## SAUSA300_0079 (Putative lipoprotein), Staphylococcus aureus [A0A0H2XFS1]

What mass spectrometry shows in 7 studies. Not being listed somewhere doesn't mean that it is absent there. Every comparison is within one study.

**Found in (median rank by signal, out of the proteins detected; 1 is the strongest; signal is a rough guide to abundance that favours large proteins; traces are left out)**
cultured cells  #380 of 1400 (6 studies, 130 to 940)

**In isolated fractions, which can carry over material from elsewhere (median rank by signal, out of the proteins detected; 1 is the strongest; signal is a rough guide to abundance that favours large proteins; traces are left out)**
cultured cells, culture medium  #420 of 1400 (1 study)

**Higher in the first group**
Staphylococcus aureus USA300 Lac (JE2) cells | 6 µM L15 (5 h) vs DMSO | 3.9-fold (n=4)
cells of Staphylococcus aureus USA300 LAC grown in TSB | 6 h vs 3 h of growth | 1.6-fold (n=4)
cells of Staphylococcus aureus USA300 LAC grown in TSB | 16 h vs 3 h of growth | 2.2-fold (n=4)
secreted proteins from Staphylococcus aureus USA300 LAC cultures grown in TSB | 6 h vs 3 h of growth | 2.9-fold (n=4)
secreted proteins from Staphylococcus aureus USA300 LAC cultures grown in TSB | 16 h vs 3 h of growth | 2.6-fold (n=4)

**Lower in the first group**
Staphylococcus aureus USA300 JE2 transposon mutants grown overnight in Todd Hewitt broth | Stk1 (pknB) disruption vs control sdrE disruption | 2-fold (n=4)
secreted proteins (TCA-precipitated culture supernatant) of Staphylococcus aureus USA300 LAC grown in TSB for 5 h | xdrA mutant vs wild type, mid-exponential phase (5 h) | 2.7-fold (n=3)